## Arabidopsis thaliana At1g54500 (At1g54500/F20D21_31)

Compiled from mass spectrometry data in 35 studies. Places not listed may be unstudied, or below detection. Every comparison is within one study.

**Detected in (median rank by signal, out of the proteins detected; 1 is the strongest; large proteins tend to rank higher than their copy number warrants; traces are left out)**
* rosette  no. 760 of 3800 (3 studies, 700 to 1200)
* whole plant  no. 950 of 5600 (4 studies, 740 to 3300)
* leaf  no. 800 of 2600 (7 studies, 510 to 2800)
* shoot  no. 1300 of 3700 (3 studies, 1200 to 1900)
* leaf epidermis  no. 1400 of 3700 (1 study)
* leaf epidermis (Arabidopsis thaliana with Fusarium graminearum)  no. 1500 of 3600 (1 study)
* seedling  no. 2000 of 4700 (11 studies, middle half 1400 to 2400)

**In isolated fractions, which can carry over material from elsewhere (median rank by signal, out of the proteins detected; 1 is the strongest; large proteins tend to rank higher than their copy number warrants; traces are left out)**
* leaf, thylakoid BN-PAGE band 2  no. 58 of 440 (1 study)
* shoot, thylakoids  no. 170 of 2600 (1 study)
* leaf, thylakoid membranes  no. 140 of 1100 (3 studies, 120 to 240)
* leaf, thylakoid BN-PAGE band 3  no. 98 of 380 (1 study)
* leaf, thylakoid BN-PAGE band 1  no. 120 of 460 (1 study)
* leaf, cell wall  no. 670 of 2300 (1 study)
* root, plasma membrane  no. 1400 of 4800 (1 study)

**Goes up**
* 24 h white light vs 0 h (etiolated) — whole seedlings of Arabidopsis thaliana Col-0 grown 3 days in the dark — 2.7x (n=3)
* 48 h white light vs 0 h (etiolated) — whole seedlings of Arabidopsis thaliana Col-0 grown 3 days in the dark — 3.4x (n=3)
* 72 h white light vs 0 h (etiolated) — whole seedlings of Arabidopsis thaliana Col-0 grown 3 days in the dark — 5.2x (n=3)
* 96 h white light vs 0 h (etiolated) — whole seedlings of Arabidopsis thaliana Col-0 grown 3 days in the dark — 5x (n=3)

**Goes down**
* hypk-1 mutant vs wild type — leaves of Arabidopsis thaliana plants — 1.5x (n=3)
* 8 h high light vs normal light — leaves of 5-week-old Arabidopsis thaliana Col-0 plants — 1.5x (n=4)
* 8 h high light vs normal light, in deg1 mutant — leaves of 5-week-old Arabidopsis thaliana Col-0 plants — 1.6x (n=4)
* gun1-101 clpc1 double mutant (20 days) vs wild type (11 days) — seedlings of Arabidopsis thaliana Col-0 — 2.8x (n=3)
* 150 mM NaCl for 2 days vs untreated, in Col-0 — seedlings of Arabidopsis thaliana Col-0 — 2.5x (n=3)
* lincomycin vs untreated, in Col-0 — 6-day-old Arabidopsis thaliana Col-0 seedlings — quantified only in Col-0 control (n=3)
* lincomycin vs untreated, in gun1-102 mutant — 6-day-old Arabidopsis thaliana gun1-102 mutant seedlings — quantified only in gun1 control (n=3)
* var1-1 mutant vs wild type, under cold stress at 12 °C — whole Arabidopsis thaliana plants — 2.1x (n=3)
* proUBQ10::sfGFP-MfnG (OMY-producing) vs wild type — shoots of 14-day-old Arabidopsis thaliana seedlings grown on MS Gelzan plates — 2.3x (n=3)
* nitrogen starvation vs control with nitrogen — Arabidopsis thaliana Col-0 plants — 1.6x (n=4)
* nitrogen starvation vs control with nitrogen, in atg5 knockout — Arabidopsis thaliana plants — 2.3x (n=4)
* nitrogen starvation vs control with nitrogen, in atg8 nine-gene mutant — Arabidopsis thaliana plants — 2.3x (n=4)

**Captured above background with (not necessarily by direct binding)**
* SWP73B-YFP pull-down vs YFP-only control — anti-GFP pull-downs from three-week-old Arabidopsis thaliana plants — 3.2x (n=6)